Title: BT_2760 Corrinoid adenosyltransferase in Bacteroides thetaiotaomicron

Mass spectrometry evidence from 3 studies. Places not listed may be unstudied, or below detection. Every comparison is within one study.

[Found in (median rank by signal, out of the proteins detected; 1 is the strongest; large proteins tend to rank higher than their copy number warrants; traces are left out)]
• cultured cells  rank 920 of 2000 (2 studies, 710 to 1100)
• cultured cells (Bacteroides thetaiotaomicron with Agathobacter rectalis)  rank 1100 of 2000 (1 study)

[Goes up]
• egg-white protein vs yeast protein as sole carbon source [Bacteroides thetaiotaomicron VPI-5482 cultures in minimal medium]: 2.4-fold (n=4)
• co-culture with Agathobacter rectalis vs mono-culture [Bacteroides thetaiotaomicron grown anaerobically in mGAM medium]: 1.8-fold (n=4)
• BT1221 (G6PDH) deletion vs wild type [whole cells of Bacteroides thetaiotaomicron VPI-5482]: 4.6-fold (n=6)
• rokA (glucokinase) deletion vs wild type [whole cells of Bacteroides thetaiotaomicron VPI-5482]: 3.1-fold (n=5)

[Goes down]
• ppGpp0 in rokA deletion vs rokA deletion alone [whole cells of Bacteroides thetaiotaomicron VPI-5482]: 1.7-fold (n=5)